## IPO5 (Importin 5) in Chlorocebus sabaeus

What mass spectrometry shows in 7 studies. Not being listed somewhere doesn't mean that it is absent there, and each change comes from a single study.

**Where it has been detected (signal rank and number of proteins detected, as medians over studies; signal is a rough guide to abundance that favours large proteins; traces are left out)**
• Vero E6 cells (Chlorocebus sabaeus with Severe acute respiratory syndrome coronavirus 2)  rank 180 of 2900 (6 studies, 120 to 730)
• COS-7 cells  rank 380 of 7900 (1 study)
• Vero E6 cells  rank 840 of 5100 (2 studies, 170 to 1500)